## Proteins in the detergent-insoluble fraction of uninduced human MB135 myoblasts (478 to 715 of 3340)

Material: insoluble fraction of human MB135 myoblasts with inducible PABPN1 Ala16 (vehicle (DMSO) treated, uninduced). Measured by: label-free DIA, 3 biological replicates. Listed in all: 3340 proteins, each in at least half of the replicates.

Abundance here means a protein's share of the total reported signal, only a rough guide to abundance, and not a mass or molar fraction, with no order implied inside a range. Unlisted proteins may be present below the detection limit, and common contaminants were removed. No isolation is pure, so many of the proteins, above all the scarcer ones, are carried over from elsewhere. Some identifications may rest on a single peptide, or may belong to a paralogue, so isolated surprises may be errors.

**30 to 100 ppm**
ABT1 – Activator of basal transcription 1 — annotated in: nucleus and nucleolus
ACIN1 – Apoptotic chromatin condensation inducer in the nucleus — annotated in: nucleus and nucleoplasm
ACSF2 – Medium-chain acyl-CoA ligase ACSF2, mitochondrial — annotated in: mitochondrion
ACTL6A – Actin-like protein 6A — annotated in: nucleus
ACTR2 – Actin-related protein 2 — annotated in: cytoplasm and cytoskeleton
AHCTF1 – Protein ELYS — annotated in: cytoplasm and nucleus
AHDC1 – Transcription factor Gibbin — annotated in: nucleus and chromosome
ANXA1 – Annexin A1 — annotated in: nucleus and cytoplasm
API5 – Apoptosis inhibitor 5 — annotated in: nucleus and cytoplasm
APOBEC3B – DNA dC->dU-editing enzyme APOBEC-3B — annotated in: nucleus
APRT – Adenine phosphoribosyltransferase — annotated in: cytoplasm
AQR – RNA helicase aquarius — annotated in: nucleus and nucleoplasm
ARF3/ARF1 – ADP-ribosylation factor 3 — annotated in: Golgi and cytoplasm
ARF4/ARF5 – ADP-ribosylation factor 4 — annotated in: Golgi and membrane
ARPC2 – Actin-related protein 2/3 complex subunit 2 — annotated in: cytoplasm and cytoskeleton
ARPC5 – Actin-related protein 2/3 complex subunit 5 — annotated in: cytoplasm and cytoskeleton
ATAD3B/ATAD3A – ATPase family AAA domain-containing protein 3B — annotated in: mitochondrion
ATP5MG – ATP synthase F(0) complex subunit g, mitochondrial — annotated in: mitochondrion
ATRX – Transcriptional regulator ATRX — annotated in: nucleus and chromosome
BAG2 – BAG family molecular chaperone regulator 2
BRD1 – Bromodomain-containing protein 1 — annotated in: nucleus and chromosome
BSG – Basigin — annotated in: melanosome and cell membrane
C1QBP – Complement component 1 Q subcomponent-binding protein, mitochondrial — annotated in: mitochondrion and nucleus
C5orf24 – UPF0461 protein C5orf24
CACNA2D1 – Voltage-dependent calcium channel subunit alpha-2/delta-1 — annotated in: membrane and cell membrane
CALR – Calreticulin — annotated in: endoplasmic reticulum and cytoplasm
CALU – Calumenin — annotated in: endoplasmic reticulum and Golgi
CAP1 – Adenylyl cyclase-associated protein 1 — annotated in: cell membrane
CAPZA1 – F-actin-capping protein subunit alpha-1 — annotated in: cytoplasm and cytoskeleton
CCDC71 – Coiled-coil domain-containing protein 71
CCDC71L – Coiled-coil domain-containing protein 71L
CD59 – CD59 glycoprotein — annotated in: cell membrane and secreted
CDC40 – Pre-mRNA-processing factor 17 — annotated in: nucleus
CDC5L – Cell division cycle 5-like protein — annotated in: nucleus and cytoplasm
CDCA8 – Borealin — annotated in: nucleus and nucleolus
CEBPZ – CCAAT/enhancer-binding protein zeta — annotated in: nucleus
CEP135 – Centrosomal protein of 135 kDa — annotated in: cytoplasm and cytoskeleton
CEP250 – Centrosome-associated protein CEP250 — annotated in: cytoplasm and perinuclear region
CFL2 – Cofilin-2 — annotated in: nucleus and cytoplasm
CGAS – Cyclic GMP-AMP synthase — annotated in: nucleus and chromosome
CHD4 – Chromodomain-helicase-DNA-binding protein 4 — annotated in: nucleus and cytoplasm
CHMP4B – Charged multivesicular body protein 4b — annotated in: cytoplasm and cytosol
CHTOP – Chromatin target of PRMT1 protein — annotated in: nucleus and nucleolus
CIT – Citron Rho-interacting kinase — annotated in: cytoplasm
CKAP4 – Cytoskeleton-associated protein 4 — annotated in: endoplasmic reticulum and cell membrane
CLTC – Clathrin heavy chain 1 — annotated in: cytoplasmic vesicle membrane and membrane
CNN3 – Calponin-3
COL18A1 – Collagen alpha-1(XVIII) chain — annotated in: secreted and extracellular space
COL8A1 – Collagen alpha-1(VIII) chain — annotated in: secreted and extracellular space
CORO1C – Coronin-1C — annotated in: cell membrane and cell projection
CRIP2 – Cysteine-rich protein 2
CRNKL1 – Crooked neck-like protein 1 — annotated in: nucleus
CS – Citrate synthase, mitochondrial — annotated in: mitochondrion
CTCF – Transcriptional repressor CTCF — annotated in: nucleus and nucleoplasm
CTDSPL2 – CTD small phosphatase-like protein 2
CTSZ – Cathepsin Z — annotated in: lysosome
CTTN – Src substrate cortactin — annotated in: cytoplasm and cytoskeleton
CYB5R3 – NADH-cytochrome b5 reductase 3 — annotated in: endoplasmic reticulum and mitochondrion
DAZAP1 – DAZ-associated protein 1 — annotated in: cytoplasm and nucleus
DBN1 – Drebrin — annotated in: cytoplasm and cell projection
DCAF13 – DDB1- and CUL4-associated factor 13 — annotated in: nucleus and nucleolus
DDX10 – Probable ATP-dependent RNA helicase DDX10 — annotated in: cytoplasm and nucleus
DDX17 – Probable ATP-dependent RNA helicase DDX17 — annotated in: nucleus and nucleolus
DDX24 – ATP-dependent RNA helicase DDX24 — annotated in: cytoplasm and nucleus
DDX39B – Spliceosome RNA helicase DDX39B — annotated in: nucleus and cytoplasm
DNAJA3 – DnaJ homolog subfamily A member 3, mitochondrial — annotated in: mitochondrion and cytoplasm
DNAJB1/DNAJB4 – DnaJ homolog subfamily B member 1 — annotated in: cytoplasm and nucleus
DNAJB4 – DnaJ homolog subfamily B member 4 — annotated in: cytoplasm and cell membrane
DNAJC9 – DnaJ homolog subfamily C member 9 — annotated in: nucleus and cytoplasm
DYNC1H1 – Cytoplasmic dynein 1 heavy chain 1 — annotated in: cytoplasm and cytoskeleton
DYNLL1/DYNLL2 – Dynein light chain 1, cytoplasmic — annotated in: cytoplasm and cytoskeleton
EHD2 – EH domain-containing protein 2 — annotated in: cell membrane and membrane
EHMT1 – Histone-lysine N-methyltransferase EHMT1 — annotated in: nucleus and chromosome
EMG1 – Ribosomal RNA small subunit methyltransferase NEP1 — annotated in: nucleus and nucleolus
FBLN1 – Fibulin-1 — annotated in: secreted and extracellular space
FCF1 – rRNA-processing protein FCF1 homolog — annotated in: nucleus and nucleolus
FKBP1A – Peptidyl-prolyl cis-trans isomerase FKBP1A — annotated in: cytoplasm and cytosol
FLOT2 – Flotillin-2 — annotated in: cell membrane and membrane
FXR1/FXR2/FMR1 – RNA-binding protein FXR1 — annotated in: cytoplasm and cytoplasmic ribonucleoprotein granule
G3BP1 – Ras GTPase-activating protein-binding protein 1 — annotated in: cytoplasm and cytosol
GLB1 – Beta-galactosidase — annotated in: lysosome and cytoplasm
GNAS – Guanine nucleotide-binding protein G(s) subunit alpha isoforms short — annotated in: cell membrane
GNG12 – Guanine nucleotide-binding protein G(I)/G(S)/G(O) subunit gamma-12 — annotated in: cell membrane
GPR89A/GPR89B – Golgi pH regulator A — annotated in: Golgi
GRHPR – Glyoxylate reductase/hydroxypyruvate reductase
GTF2I – General transcription factor II-I — annotated in: cytoplasm and nucleus
GYS2 – Glycogen [starch] synthase, liver
HADHA – Trifunctional enzyme subunit alpha, mitochondrial — annotated in: mitochondrion
HK1 – Hexokinase-1 — annotated in: mitochondrion and cytoplasm
HLA-B/HLA-A/HLA-E/… – HLA class I histocompatibility antigen, B alpha chain — annotated in: cell membrane and endoplasmic reticulum
HMGN4 – High mobility group nucleosome-binding domain-containing protein 4 — annotated in: nucleus
HNRNPA0 – Heterogeneous nuclear ribonucleoprotein A0 — annotated in: nucleus
HNRNPUL1 – Heterogeneous nuclear ribonucleoprotein U-like protein 1 — annotated in: nucleus
HSD17B4 – Peroxisomal multifunctional enzyme type 2 — annotated in: peroxisome
HSPD1 – 60 kDa heat shock protein, mitochondrial — annotated in: mitochondrion
IK – Protein Red — annotated in: nucleus and nucleoplasm
IMPDH2 – Inosine-5'-monophosphate dehydrogenase 2 — annotated in: cytoplasm and nucleus
ITGA2B – Integrin alpha-IIb — annotated in: membrane
ITGA5 – Integrin alpha-5 — annotated in: cell membrane and cell junction
KHDRBS1 – KH domain-containing, RNA-binding, signal transduction-associated protein 1 — annotated in: nucleus and cytoplasm
KIF22 – Kinesin-like protein KIF22 — annotated in: nucleus and cytoplasm
KPNA2 – Importin subunit alpha-1 — annotated in: cytoplasm and nucleus
KPNB1 – Importin subunit beta-1 — annotated in: cytoplasm and nucleus
KRR1 – KRR1 small subunit processome component homolog — annotated in: nucleus and nucleolus
LEMD2 – LEM domain-containing protein 2 — annotated in: nucleus and cytoplasm
LLPH – Protein LLP homolog — annotated in: nucleus and nucleolus
LRPPRC – Leucine-rich PPR motif-containing protein, mitochondrial — annotated in: mitochondrion and nucleus
LRRC59 – Leucine-rich repeat-containing protein 59 — annotated in: microsome membrane and endoplasmic reticulum
MAFG – Transcription factor MafG — annotated in: nucleus
MAK16 – Protein MAK16 homolog — annotated in: nucleus and nucleolus
MBD2 – Methyl-CpG-binding domain protein 2 — annotated in: nucleus and chromosome
MEAF6 – Chromatin modification-related protein MEAF6 — annotated in: nucleus and nucleolus
MEPCE – 7SK snRNA methylphosphate capping enzyme — annotated in: nucleus
MFAP1 – Microfibrillar-associated protein 1 — annotated in: nucleus
MGST1 – Microsomal glutathione S-transferase 1 — annotated in: endoplasmic reticulum and mitochondrion
MKI67 – Proliferation marker protein Ki-67 — annotated in: chromosome and nucleus
MME – Neprilysin — annotated in: cell membrane
MSN – Moesin — annotated in: cell membrane and cytoplasm
MTMR6 – Phosphatidylinositol-3,5-bisphosphate 3-phosphatase MTMR6 — annotated in: cytoplasm and endoplasmic reticulum
MTREX – Exosome RNA helicase MTR4 — annotated in: nucleus and nucleoplasm
MTX2 – Metaxin-2 — annotated in: mitochondrion
MYH3/MYH7/MYH9/… – Myosin-3 — annotated in: cytoplasm and myofibril
MYL1 – Myosin light chain 1/3, skeletal muscle isoform
MYO1C – Unconventional myosin-Ic — annotated in: cytoplasm and nucleus
NAP1L1 – Nucleosome assembly protein 1-like 1 — annotated in: nucleus and melanosome
NCBP1 – Nuclear cap-binding protein subunit 1 — annotated in: nucleus and cytoplasm
NEGR1 – Neuronal growth regulator 1 — annotated in: cell membrane
NFIC/NFIX – Nuclear factor 1 C-type — annotated in: nucleus
NID1 – Nidogen-1 — annotated in: secreted and extracellular space
NIP7 – 60S ribosome subunit biogenesis protein NIP7 homolog — annotated in: nucleus and nucleolus
NME2P1/NME1/NME2 – Putative nucleoside diphosphate kinase
NNMT – Nicotinamide N-methyltransferase — annotated in: cytoplasm
NOC4L – Nucleolar complex protein 4 homolog — annotated in: nucleus and nucleolus
NOL10 – Nucleolar protein 10 — annotated in: nucleus and nucleolus
NOL6 – Nucleolar protein 6 — annotated in: nucleus and nucleolus
NOP16 – Nucleolar protein 16 — annotated in: nucleus and nucleolus
NRAS – GTPase NRas — annotated in: cell membrane and Golgi
NSD2 – Histone-lysine N-methyltransferase NSD2 — annotated in: nucleus and chromosome
NUP155 – Nuclear pore complex protein Nup155 — annotated in: nucleus and nuclear pore complex
NUP205 – Nuclear pore complex protein Nup205 — annotated in: nucleus and nuclear pore complex
NUP93 – Nuclear pore complex protein Nup93 — annotated in: nucleus and nuclear pore complex
PDIA6 – Protein disulfide-isomerase A6 — annotated in: endoplasmic reticulum and cell membrane
PDS5B – Sister chromatid cohesion protein PDS5 homolog B — annotated in: nucleus
PDXDC1 – Pyridoxal-dependent decarboxylase domain-containing protein 1
PGAM1 – Phosphoglycerate mutase 1
PML – Protein PML — annotated in: nucleus and nucleoplasm
POLR2B – DNA-directed RNA polymerase II subunit RPB2 — annotated in: nucleus
POLR2C – DNA-directed RNA polymerase II subunit RPB3 — annotated in: nucleus
PPBP – Platelet basic protein — annotated in: secreted
PPME1 – Protein phosphatase methylesterase 1
PPP1CB – Serine/threonine-protein phosphatase PP1-beta catalytic subunit — annotated in: cytoplasm and nucleus
PPP1CC/PPP1CA/PPP1CB – Serine/threonine-protein phosphatase PP1-gamma catalytic subunit — annotated in: cytoplasm and nucleus
PPP2CA – Serine/threonine-protein phosphatase 2A catalytic subunit alpha isoform — annotated in: cytoplasm and nucleus
PPP2R1A/PPP2R1B – Serine/threonine-protein phosphatase 2A 65 kDa regulatory subunit A alpha isoform — annotated in: cytoplasm and nucleus
PRKAR2A – cAMP-dependent protein kinase type II-alpha regulatory subunit — annotated in: cytoplasm and cell membrane
PRPF6 – Pre-mRNA-processing factor 6 — annotated in: nucleus and nucleoplasm
PSIP1/HDGF/HDGFL2/… – PC4 and SFRS1-interacting protein — annotated in: nucleus
PSMC5/AFG2A – 26S proteasome regulatory subunit 8 — annotated in: cytoplasm and nucleus
PTBP1 – Polypyrimidine tract-binding protein 1 — annotated in: nucleus
PUM3 – Pumilio homolog 3 — annotated in: nucleus and nucleolus
PURB – Transcriptional regulator protein Pur-beta — annotated in: nucleus
QKI – KH domain-containing RNA-binding protein QKI — annotated in: nucleus and cytoplasm
RANBP2 – E3 SUMO-protein ligase RanBP2 — annotated in: nucleus and nuclear pore complex
RAP1B/RAP1A – Ras-related protein Rap-1b — annotated in: cell membrane and cytoplasm
RAP2A/RAP2B/RAP2C – Ras-related protein Rap-2a — annotated in: midbody and cell projection
RBFOX2/RBFOX1 – RNA binding protein fox-1 homolog 2 — annotated in: nucleus and cytoplasm
RBM22 – Pre-mRNA-splicing factor RBM22 — annotated in: nucleus and cytoplasm
RBM34 – RNA-binding protein 34 — annotated in: nucleus and nucleolus
RBM39 – RNA-binding protein 39 — annotated in: nucleus
RECQL – ATP-dependent DNA helicase Q1 — annotated in: nucleus
RHOC/RHOA – Rho-related GTP-binding protein RhoC — annotated in: cell membrane and cleavage furrow
RPA1 – Replication protein A 70 kDa DNA-binding subunit — annotated in: nucleus and pml body
RPA2 – Replication protein A 32 kDa subunit — annotated in: nucleus and pml body
RPF1 – Ribosome production factor 1 — annotated in: nucleus and nucleolus
RPL21 – Large ribosomal subunit protein eL21 — annotated in: cytoplasm and cytosol
RPL27 – Large ribosomal subunit protein eL27 — annotated in: cytoplasm and cytosol
RPL32 – Large ribosomal subunit protein eL32 — annotated in: cytoplasm
RPLP0 – Large ribosomal subunit protein uL10 — annotated in: nucleus and cytoplasm
RPN1 – Dolichyl-diphosphooligosaccharide--protein glycosyltransferase subunit 1 — annotated in: endoplasmic reticulum and melanosome
RPS19BP1 – Active regulator of SIRT1 — annotated in: nucleus and nucleolus
RRP15 – RRP15-like protein
RRP1B – Ribosomal RNA processing protein 1 homolog B — annotated in: nucleus and nucleolus
RRP8 – Ribosomal RNA-processing protein 8 — annotated in: nucleus and nucleolus
RSL24D1 – Probable ribosome biogenesis protein RLP24 — annotated in: nucleus and nucleolus
RUNX1 – Runt-related transcription factor 1 — annotated in: nucleus
SAFB – Scaffold attachment factor B1 — annotated in: nucleus
SAFB2/SAFB – Scaffold attachment factor B2 — annotated in: cytoplasm and nucleus
SAP18 – Histone deacetylase complex subunit SAP18 — annotated in: nucleus and cytoplasm
SCAMP3 – Secretory carrier-associated membrane protein 3 — annotated in: membrane
SERBP1 – SERPINE1 mRNA-binding protein 1 — annotated in: cytoplasm and nucleus
SF1 – Splicing factor 1 — annotated in: nucleus
SF3A2 – Splicing factor 3A subunit 2 — annotated in: nucleus
SF3A3 – Splicing factor 3A subunit 3 — annotated in: nucleus
SF3B4 – Splicing factor 3B subunit 4 — annotated in: nucleus
SH3BGRL3 – SH3 domain-binding glutamic acid-rich-like protein 3 — annotated in: cytoplasm and cytosol
SHMT2 – Serine hydroxymethyltransferase, mitochondrial — annotated in: mitochondrion and cytoplasm
SLC25A4/SLC25A6 – ADP/ATP translocase 1 — annotated in: mitochondrion and membrane
SLC25A6 – ADP/ATP translocase 3 — annotated in: mitochondrion and membrane
SMARCA4 – SWI/SNF-related matrix-associated actin-dependent regulator of chromatin subfamily A member 4 — annotated in: nucleus
SMARCC2 – SWI/SNF complex subunit SMARCC2 — annotated in: nucleus
SMARCE1 – SWI/SNF-related matrix-associated actin-dependent regulator of chromatin subfamily E member 1 — annotated in: nucleus
SNRPB2 – U2 small nuclear ribonucleoprotein B'' — annotated in: nucleus
SNRPD1 – Small nuclear ribonucleoprotein Sm D1 — annotated in: cytoplasm and cytosol
SNRPGP15/SNRPG – Putative small nuclear ribonucleoprotein G-like protein 15 — annotated in: nucleus
SRSF9 – Serine/arginine-rich splicing factor 9 — annotated in: nucleus
SSBP1 – Single-stranded DNA-binding protein, mitochondrial — annotated in: mitochondrion
STOML2 – Stomatin-like protein 2, mitochondrial — annotated in: cell membrane and mitochondrion
STRN – Striatin — annotated in: cytoplasm and membrane
SUN2 – SUN domain-containing protein 2 — annotated in: nucleus and endosome membrane
SYNE1 – Nesprin-1 — annotated in: nucleus and cytoplasm
TAGLN2 – Transgelin-2
TARDBP – TAR DNA-binding protein 43 — annotated in: nucleus and cytoplasm
TERT – Telomerase reverse transcriptase — annotated in: nucleus and nucleolus
THOC6 – THO complex subunit 6 — annotated in: nucleus
THY1 – Thy-1 membrane glycoprotein — annotated in: cell membrane
TNC – Tenascin — annotated in: secreted and extracellular space
TNKS1BP1 – 182 kDa tankyrase-1-binding protein — annotated in: nucleus and cytoplasm
TNS1 – Tensin-1 — annotated in: cell surface and cell junction
TNS2/TNS3/TNS1 – Tensin-2 — annotated in: cell junction and focal adhesion
TRIM24 – Transcription intermediary factor 1-alpha — annotated in: nucleus and cytoplasm
TUBA4B – Tubulin-like protein alpha-4B — annotated in: cytoplasm and cytoskeleton
TUBB3/TUBB6 – Tubulin beta-3 chain — annotated in: cytoplasm and cytoskeleton
U2AF2 – Splicing factor U2AF 65 kDa subunit — annotated in: nucleus
UHRF1 – E3 ubiquitin-protein ligase UHRF1 — annotated in: nucleus
UHRF2/UHRF1 – E3 ubiquitin-protein ligase UHRF2 — annotated in: nucleus and chromosome
UTP11 – Probable U3 small nucleolar RNA-associated protein 11 — annotated in: nucleus and nucleolus
VCL – Vinculin — annotated in: cell membrane and cell junction
VCP – Transitional endoplasmic reticulum ATPase — annotated in: cytoplasm and cytosol
VRK1 – Serine/threonine-protein kinase VRK1 — annotated in: nucleus and cytoplasm
WDR1 – WD repeat-containing protein 1 — annotated in: cytoplasm and cytoskeleton
WDR46 – WD repeat-containing protein 46 — annotated in: nucleus and nucleolus
WDR76 – WD repeat-containing protein 76
XAB2 – Pre-mRNA-splicing factor SYF1 — annotated in: nucleus
XIRP1 – Xin actin-binding repeat-containing protein 1 — annotated in: cell junction and adherens junction
YWHAB – 14-3-3 protein beta/alpha — annotated in: cytoplasm and melanosome
ZBTB4 – Zinc finger and BTB domain-containing protein 4 — annotated in: nucleus and chromosome
ZMYND8 – MYND-type zinc finger-containing chromatin reader ZMYND8 — annotated in: nucleus and chromosome
ZW10 – Centromere/kinetochore protein zw10 homolog — annotated in: cytoplasm and endoplasmic reticulum